== Protein content of blood plasma from mechanically ventilated human patients with COVID-19 pneumonia ==

Heparin plasma was taken from adults with severe COVID-19 pneumonia on mechanical ventilation in an intensive care unit, on the day of their first lavage. Circulating antibodies and acute-phase proteins made by the liver are the main features to watch in such samples.

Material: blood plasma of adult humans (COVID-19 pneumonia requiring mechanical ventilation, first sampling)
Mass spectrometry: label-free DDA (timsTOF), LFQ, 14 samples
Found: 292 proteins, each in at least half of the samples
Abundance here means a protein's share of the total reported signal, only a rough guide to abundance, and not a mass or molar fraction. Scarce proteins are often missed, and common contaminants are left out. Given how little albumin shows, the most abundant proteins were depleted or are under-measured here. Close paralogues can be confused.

Gene	Protein name	Share (%)	Found in
ALB	Albumin	11	14/14
IGKC	Immunoglobulin kappa constant	8.3	14/14
IGLL5	Immunoglobulin lambda-like polypeptide 5	3.8	14/14
HP	Haptoglobin	3.2	14/14
FGG	Fibrinogen gamma chain	3.2	14/14
IGLC3/IGLC2	Immunoglobulin lambda constant 3	3.2	14/14
SERPINA1	Alpha-1-antitrypsin	3	14/14
IGHG3	Immunoglobulin heavy constant gamma 3	2.9	14/14
APOA1	Apolipoprotein A-I	2.8	14/14
IGHG2	Immunoglobulin heavy constant gamma 2	2.7	14/14
FGA	Fibrinogen alpha chain	2.5	14/14
ORM1	Alpha-1-acid glycoprotein 1	2.3	14/14
FGB	Fibrinogen beta chain	2.3	14/14
A2M	Alpha-2-macroglobulin	2.3	14/14
IGHA1	Immunoglobulin heavy constant alpha 1	2.1	14/14
C3	Complement C3	2.1	14/14
TF	Serotransferrin	1.9	14/14
IGKV1-33	Immunoglobulin kappa variable 1-33	1.7	14/14
IGKV3-20	Immunoglobulin kappa variable 3-20	1.6	14/14
SAA1	Serum amyloid A-1 protein	1.5	14/14
SERPINA3	Alpha-1-antichymotrypsin	1.5	14/14
KLKB1	Plasma kallikrein	1.3	14/14
APOC3	Apolipoprotein C-III	1.2	14/14
ORM2	Alpha-1-acid glycoprotein 2	1.2	14/14
HPX	Hemopexin	1.2	14/14
HBA1	Hemoglobin subunit alpha	1.2	14/14
CP	Ceruloplasmin	0.94	14/14
HBB	Hemoglobin subunit beta	0.86	14/14
IGHG4	Immunoglobulin heavy constant gamma 4	0.8	14/14
SERPING1	Plasma protease C1 inhibitor	0.78	14/14
APOH	Beta-2-glycoprotein 1	0.75	14/14
C4B	Complement C4-B	0.68	14/14
CLU	Clusterin	0.68	14/14
GC	Vitamin D-binding protein	0.63	14/14
IGKV2D-29	Immunoglobulin kappa variable 2D-29	0.55	14/14
IGKV4-1	Immunoglobulin kappa variable 4-1	0.53	14/14
IGHV3-23	Immunoglobulin heavy variable 3-23	0.51	14/14
CFB	Complement factor B	0.5	14/14
ITIH4	Inter-alpha-trypsin inhibitor heavy chain H4	0.5	14/14
A1BG	Alpha-1B-glycoprotein	0.48	14/14
AHSG	Alpha-2-HS-glycoprotein	0.47	14/14
APOB	Apolipoprotein B-100	0.47	14/14
KNG1	Kininogen-1	0.44	14/14
LRG1	Leucine-rich alpha-2-glycoprotein	0.43	14/14
VTN	Vitronectin	0.42	14/14
APOA2	Apolipoprotein A-II	0.42	14/14
APOC1	Apolipoprotein C-I	0.42	14/14
C4BPA	C4b-binding protein alpha chain	0.4	14/14
IGHV5-51	Immunoglobulin heavy variable 5-51	0.37	14/14
CRP	C-reactive protein	0.35	14/14
AMBP	Protein AMBP	0.34	14/14
AGT	Angiotensinogen	0.34	14/14
IGLV3-21	Immunoglobulin lambda variable 3-21	0.34	14/14
AZGP1	Zinc-alpha-2-glycoprotein	0.32	14/14
F2	Prothrombin	0.31	14/14
CFH	Complement factor H	0.29	14/14
IGKV2D-28/IGKV2-28	Immunoglobulin kappa variable 2D-28	0.29	14/14
HRG	Histidine-rich glycoprotein	0.28	14/14
C9	Complement component C9	0.28	14/14
ITIH2	Inter-alpha-trypsin inhibitor heavy chain H2	0.28	14/14
SERPINC1	Antithrombin-III	0.27	14/14
IGHG1	Immunoglobulin heavy constant gamma 1	0.27	14/14
ITIH1	Inter-alpha-trypsin inhibitor heavy chain H1	0.26	14/14
IGHV3-74	Immunoglobulin heavy variable 3-74	0.26	14/14
PLG	Plasminogen	0.25	14/14
SERPINF2	Alpha-2-antiplasmin	0.24	14/14
IGKV1D-12	Immunoglobulin kappa variable 1D-12	0.23	14/14
SAA2	Serum amyloid A-2 protein	0.23	13/14
JCHAIN	Immunoglobulin J chain	0.23	14/14
C1QC	Complement C1q subcomponent subunit C	0.22	14/14
APOC2	Apolipoprotein C-II	0.22	14/14
IGHV3-72	Immunoglobulin heavy variable 3-72	0.21	14/14
RBP4	Retinol-binding protein 4	0.21	14/14
APOE	Apolipoprotein E	0.21	14/14
SAA4	Serum amyloid A-4 protein	0.2	14/14
SERPIND1	Heparin cofactor 2	0.19	14/14
APOA4	Apolipoprotein A-IV	0.17	14/14
PON1	Serum paraoxonase/arylesterase 1	0.17	14/14
APOD	Apolipoprotein D	0.16	14/14
APCS	Serum amyloid P-component	0.16	14/14
CFI	Complement factor I	0.15	14/14
APOF	Apolipoprotein F	0.14	14/14
HPR	Haptoglobin-related protein	0.14	14/14
CD5L	CD5 antigen-like	0.14	14/14
SERPINA6	Corticosteroid-binding globulin	0.14	14/14
C1R	Complement C1r subcomponent	0.14	14/14
C5	Complement C5	0.14	14/14
C1QB	Complement C1q subcomponent subunit B	0.13	14/14
ACTB	Actin, cytoplasmic 1	0.12	14/14
C6	Complement component C6	0.12	14/14
GSN	Gelsolin	0.12	14/14
C4A	Complement C4-A	0.12	14/14
C1QA	Complement C1q subcomponent subunit A	0.11	14/14
PSMC1	26S proteasome regulatory subunit 4	0.11	10/14
IGLV1-47	Immunoglobulin lambda variable 1-47	0.11	14/14
GPX3	Glutathione peroxidase 3	0.1	14/14
C4BPB	C4b-binding protein beta chain	0.097	14/14
IGLV3-10	Immunoglobulin lambda variable 3-10	0.097	14/14
IGKV1-5	Immunoglobulin kappa variable 1-5	0.095	14/14
AFM	Afamin	0.093	14/14
ITIH3	Inter-alpha-trypsin inhibitor heavy chain H3	0.091	14/14
C1S	Complement C1s subcomponent	0.091	14/14
SERPINF1	Pigment epithelium-derived factor	0.089	14/14
C7	Complement component C7	0.087	14/14
IGLV3-25	Immunoglobulin lambda variable 3-25	0.086	14/14
CPN2	Carboxypeptidase N subunit 2	0.084	14/14
IGHV4-34	Immunoglobulin heavy variable 4-34	0.08	14/14
IGHV1-2	Immunoglobulin heavy variable 1-2	0.08	14/14
B2M	Beta-2-microglobulin	0.077	14/14
IGHV1-18	Immunoglobulin heavy variable 1-18	0.077	13/14
F12	Coagulation factor XII	0.075	14/14
C8A	Complement component C8 alpha chain	0.071	14/14
LUM	Lumican	0.064	14/14
IGLV6-57	Immunoglobulin lambda variable 6-57	0.063	14/14
IGHV3-30	Immunoglobulin heavy variable 3-30	0.063	14/14
LBP	Lipopolysaccharide-binding protein	0.062	14/14
IGHV3-49	Immunoglobulin heavy variable 3-49	0.062	14/14
IGKV3-7	Probable non-functional immunoglobulin kappa variable 3-7	0.062	14/14
IGLV3-19	Immunoglobulin lambda variable 3-19	0.061	14/14
C8B	Complement component C8 beta chain	0.061	14/14
APOL1	Apolipoprotein L1	0.059	14/14
CFHR1	Complement factor H-related protein 1	0.059	14/14
IGHV1-24	Immunoglobulin heavy variable 1-24	0.058	14/14
IGKV1-16	Immunoglobulin kappa variable 1-16	0.058	14/14
PGLYRP2	N-acetylmuramoyl-L-alanine amidase	0.056	14/14
ANPEP	Aminopeptidase N	0.054	14/14
IGHV1-69D	Immunoglobulin heavy variable 1-69D	0.054	14/14
FBLN1	Fibulin-1	0.054	14/14
C8G	Complement component C8 gamma chain	0.052	14/14
IGKV3-15	Immunoglobulin kappa variable 3-15	0.052	14/14
F5	Coagulation factor V	0.051	14/14
SELENOP	Selenoprotein P	0.051	14/14
IGHM	Immunoglobulin heavy constant mu	0.05	12/14
FN1	Fibronectin	0.049	14/14
IGLV8-61	Immunoglobulin lambda variable 8-61	0.046	13/14
LGALS3BP	Galectin-3-binding protein	0.046	14/14
C2	Complement C2	0.045	14/14
IGLV1-51	Immunoglobulin lambda variable 1-51	0.044	14/14
TMSB4X	Thymosin beta-4	0.042	14/14
IGKV2-24/IGKV2D-24	Immunoglobulin kappa variable 2-24	0.041	14/14
IGHV2-26	Immunoglobulin heavy variable 2-26	0.041	13/14
LPA	Apolipoprotein(a)	0.04	14/14
SDC1	Syndecan-1	0.039	13/14
PROS1	Vitamin K-dependent protein S	0.039	14/14
HBD	Hemoglobin subunit delta	0.039	14/14
IGLL1	Immunoglobulin lambda-like polypeptide 1	0.037	13/14
APOM	Apolipoprotein M	0.036	14/14
IGLV1-40	Immunoglobulin lambda variable 1-40	0.034	14/14
SERPINA7	Thyroxine-binding globulin	0.033	14/14
PPBP	Platelet basic protein	0.031	14/14
IGKV1-17	Immunoglobulin kappa variable 1-17	0.03	14/14
IGHV1-46	Immunoglobulin heavy variable 1-46	0.029	14/14
SERPINA4	Kallistatin	0.028	14/14
CA1	Carbonic anhydrase 1	0.028	14/14
IGLV7-46	Immunoglobulin lambda variable 7-46	0.027	13/14
CPN1	Carboxypeptidase N catalytic chain	0.024	14/14
IGKV1D-13	Immunoglobulin kappa variable 1D-13	0.024	12/14
TTR	Transthyretin	0.023	14/14
IGLV1-36	Immunoglobulin lambda variable 1-36	0.023	13/14
LYZ	Lysozyme C	0.022	13/14
CD14	Monocyte differentiation antigen CD14	0.021	14/14
PRTN3	Myeloblastin	0.021	9/14
CPB2	Carboxypeptidase B2	0.021	14/14
IGKV1-27	Immunoglobulin kappa variable 1-27	0.021	14/14
VWF	von Willebrand factor	0.021	14/14
IGHD	Immunoglobulin heavy constant delta	0.021	13/14
C1RL	Complement C1r subcomponent-like protein	0.02	14/14
IGLV2-18	Immunoglobulin lambda variable 2-18	0.02	12/14
MASP2	Mannan-binding lectin serine protease 2	0.02	12/14
F9	Coagulation factor IX	0.02	14/14
PTGDS	Prostaglandin-H2 D-isomerase	0.02	12/14
IGKV1-39	Immunoglobulin kappa variable 1-39	0.019	14/14
FCN3	Ficolin-3	0.019	14/14
CLEC3B	Tetranectin	0.018	14/14
F10	Coagulation factor X	0.018	14/14
PLTP	Phospholipid transfer protein	0.018	11/14
IGHV3OR16-9	Immunoglobulin heavy variable 3/OR16-9 (non-functional)	0.018	14/14
HABP2	Factor VII-activating protease	0.018	14/14
APOC4	Apolipoprotein C-IV	0.016	14/14
GAPDH	Glyceraldehyde-3-phosphate dehydrogenase	0.016	14/14
SERPINA10	Protein Z-dependent protease inhibitor	0.015	14/14
F13B	Coagulation factor XIII B chain	0.014	14/14
IGHV3-33	Immunoglobulin heavy variable 3-33	0.014	14/14
CFHR2	Complement factor H-related protein 2	0.014	14/14
FCN2	Ficolin-2	0.014	12/14
IGKV1D-33	Immunoglobulin kappa variable 1D-33	0.014	12/14
A0A0G2JRQ6	Ig-like domain-containing protein	0.013	14/14
IGKV3D-20	Immunoglobulin kappa variable 3D-20	0.013	13/14
MBL2	Mannose-binding protein C	0.013	13/14
IGHV3-7	Immunoglobulin heavy variable 3-7	0.013	14/14
THBS1	Thrombospondin-1	0.012	12/14
IGLV2-11	Immunoglobulin lambda variable 2-11	0.012	13/14
PFN1	Profilin-1	0.012	12/14
IGFBP2	Insulin-like growth factor-binding protein 2	0.012	13/14
FETUB	Fetuin-B	0.012	13/14
IGHV2-70D/IGHV2-70	Immunoglobulin heavy variable 2-70D	0.011	8/14
BTD	Biotinidase	0.011	14/14
IGHV3-48	Immunoglobulin heavy variable 3-48	0.011	13/14
IGHV3-64	Immunoglobulin heavy variable 3-64	0.011	13/14
IGLV3-9	Immunoglobulin lambda variable 3-9	0.011	14/14
ECM1	Extracellular matrix protein 1	0.011	14/14
IGHV3-43	Immunoglobulin heavy variable 3-43	0.011	12/14
PROC	Vitamin K-dependent protein C	0.01	14/14
ATRN	Attractin	0.0099	14/14
PSMC3	26S proteasome regulatory subunit 6A	0.0096	11/14
YWHAZ	14-3-3 protein zeta/delta	0.0093	13/14
CST3	Cystatin-C	0.0088	14/14
IGKV6D-21	Immunoglobulin kappa variable 6D-21	0.0081	13/14
SELL	L-selectin	0.0081	14/14
CNDP1	Beta-Ala-His dipeptidase	0.0079	13/14
QSOX1	Sulfhydryl oxidase 1	0.0078	13/14
PIGR	Polymeric immunoglobulin receptor	0.0077	13/14
FGL1	Fibrinogen-like protein 1	0.0072	13/14
HNRNPK	Heterogeneous nuclear ribonucleoprotein K	0.0072	12/14
IGFALS	Insulin-like growth factor-binding protein complex acid labile subunit	0.0071	13/14
IGKV2-40/IGKV2D-40	Immunoglobulin kappa variable 2-40	0.0065	11/14
TUBA1B/TUBA1A/TUBA3E	Tubulin alpha-1B chain	0.0063	13/14
FCGR3A	Low affinity immunoglobulin gamma Fc region receptor III-A	0.0063	12/14
CFP	Properdin	0.0062	12/14
MASP1	Mannan-binding lectin serine protease 1	0.0061	14/14
IGHV3-15	Immunoglobulin heavy variable 3-15	0.0061	9/14
GPLD1	Phosphatidylinositol-glycan-specific phospholipase D	0.0061	13/14
HSP90AB1	Heat shock protein HSP 90-beta	0.0059	12/14
LCP1	Plastin-2	0.0057	14/14
BCHE	Cholinesterase	0.0054	12/14
CFD	Complement factor D	0.0053	14/14
GP1BA	Platelet glycoprotein Ib alpha chain	0.0052	14/14
IGHV3-73	Immunoglobulin heavy variable 3-73	0.0052	10/14
F13A1	Coagulation factor XIII A chain	0.0052	12/14
MST1	Hepatocyte growth factor-like protein	0.0051	12/14
PKM	Pyruvate kinase PKM	0.0048	11/14
TGFBI	Transforming growth factor-beta-induced protein ig-h3	0.0048	10/14
EFEMP1	EGF-containing fibulin-like extracellular matrix protein 1	0.0047	14/14
LCAT	Phosphatidylcholine-sterol acyltransferase	0.0044	12/14
SERPINA5	Plasma serine protease inhibitor	0.0043	12/14
CFHR3	Complement factor H-related protein 3	0.0042	10/14
PSMA6	Proteasome subunit alpha type-6	0.0042	11/14
IGHV4-39	Immunoglobulin heavy variable 4-39	0.0042	9/14
IGKV2-30/IGKV2D-30	Immunoglobulin kappa variable 2-30	0.004	7/14
FCGBP	IgGFc-binding protein	0.0037	13/14
IGFBP4	Insulin-like growth factor-binding protein 4	0.0037	12/14
IGHV4-28	Immunoglobulin heavy variable 4-28	0.0037	11/14
MYL12B/MYL12A/MYL9	Myosin regulatory light chain 12B	0.0035	9/14
IGHV1-69/IGHV1-46	Immunoglobulin heavy variable 1-69	0.0033	10/14
SHBG	Sex hormone-binding globulin	0.0033	9/14
PRDX2	Peroxiredoxin-2	0.0032	13/14
PPIA	Peptidyl-prolyl cis-trans isomerase A	0.0031	13/14
IGLV3-27	Immunoglobulin lambda variable 3-27	0.003	10/14
ADIPOQ	Adiponectin	0.0029	10/14
S100A9	Protein S100-A9	0.0029	13/14
CFL1	Cofilin-1	0.0029	11/14
IGLC7	Immunoglobulin lambda constant 7	0.0028	12/14
ALDOA	Fructose-bisphosphate aldolase A	0.0028	14/14
PZP	Pregnancy zone protein	0.0027	10/14
CFHR5	Complement factor H-related protein 5	0.0024	12/14
IGHV3-13	Immunoglobulin heavy variable 3-13	0.0024	10/14
TAGLN2	Transgelin-2	0.0023	13/14
HSPA5	Endoplasmic reticulum chaperone BiP	0.0022	11/14
LCN2	Neutrophil gelatinase-associated lipocalin	0.0021	12/14
LYVE1	Lymphatic vessel endothelial hyaluronic acid receptor 1	0.0021	9/14
VCL	Vinculin	0.0021	13/14
LDHB	L-lactate dehydrogenase B chain	0.002	13/14
CAT	Catalase	0.0019	12/14
HGFAC	Hepatocyte growth factor activator serine protease	0.0017	8/14
DEFA3/DEFA1	Neutrophil defensin 3	0.0015	8/14
SFTPB	Pulmonary surfactant-associated protein B	0.0014	7/14
ENO1	Alpha-enolase	0.0014	12/14
TFRC	Transferrin receptor protein 1	0.0014	8/14
LTF	Lactotransferrin	0.0014	11/14
IGHV3-53/IGHV3-66	Immunoglobulin heavy variable 3-53	0.0013	7/14
HBG2/HBG1	Hemoglobin subunit gamma-2	0.0013	12/14
F11	Coagulation factor XI	0.0012	8/14
VCP	Transitional endoplasmic reticulum ATPase	0.0012	8/14
CFHR4	Complement factor H-related protein 4	0.0011	7/14
PRG4	Proteoglycan 4	0.00097	9/14
ST13/ST13P4	Hsc70-interacting protein	0.00094	10/14
SH3BGRL3	SH3 domain-binding glutamic acid-rich-like protein 3	0.00087	9/14
VCAM1	Vascular cell adhesion protein 1	0.00085	11/14
CD163	Scavenger receptor cysteine-rich type 1 protein M130	0.00079	9/14
TPM4/TPM2	Tropomyosin alpha-4 chain	0.00077	8/14
TLN1	Talin-1	0.00072	13/14
LDHA	L-lactate dehydrogenase A chain	0.00068	8/14
HSPA8	Heat shock cognate 71 kDa protein	0.00058	10/14
CA2	Carbonic anhydrase 2	0.00052	10/14
SNCA	Alpha-synuclein	0.00052	9/14
SOD1	Superoxide dismutase [Cu-Zn]	0.00049	8/14
RAP1B/RAP1BL	Ras-related protein Rap-1b	0.00046	11/14
S100A12	Protein S100-A12	0.00043	7/14
FERMT3	Fermitin family homolog 3	0.00041	9/14
SPTA1	Spectrin alpha chain, erythrocytic 1	0.00029	12/14
ACTN1	Alpha-actinin-1	0.00021	7/14
BLVRB	Flavin reductase (NADPH)	0.000086	10/14

Immunoglobulin chains are prominent, including kappa constant and several kappa and heavy-chain variable segments such as IGKV1-33 and IGHV3-23, next to albumin and fibrinogen. Serum amyloid A-1 and C-reactive protein indicate an acute-phase response.